== MARCKS-related protein 1-B (marcksl1b), Danio rerio [Q6NWH2] ==

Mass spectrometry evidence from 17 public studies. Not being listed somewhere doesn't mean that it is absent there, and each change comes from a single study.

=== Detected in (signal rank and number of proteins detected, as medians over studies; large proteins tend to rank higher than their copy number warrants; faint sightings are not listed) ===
* brain — #6 of 800 (1 study)
* retina — #77 of 1300 (1 study)
* larva — #120 of 1300 (3 studies, 120 to 350)
* eye — #200 of 1700 (2 studies, 170 to 230)
* telencephalon — #100 of 420 (2 studies, 5 to 200)
* endothelial cells — #280 of 2000 (1 study)
* PAC2 cells — #540 of 6400 (1 study)
* tectum and habenula — #180 of 720 (1 study)
* larval trunk — #720 of 5700 (1 study)
* ventricle — #770 of 5000 (1 study)
* atrium — #820 of 5300 (1 study)
* embryo — #1200 of 5700 (2 studies, 330 to 2200)
* liver — #1600 of 5200 (1 study)
* sperm — #2900 of 4700 (1 study)

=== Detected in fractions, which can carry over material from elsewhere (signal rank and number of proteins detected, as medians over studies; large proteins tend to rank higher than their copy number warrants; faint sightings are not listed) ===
* retina photoreceptors, outer segments — #290 of 1000 (1 study)

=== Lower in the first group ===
* day 28 (late stationary phase) vs day 4 (early exponential phase), in zebrafish PAC2 embryonic cell line cultured cells: 1.7× (n=3)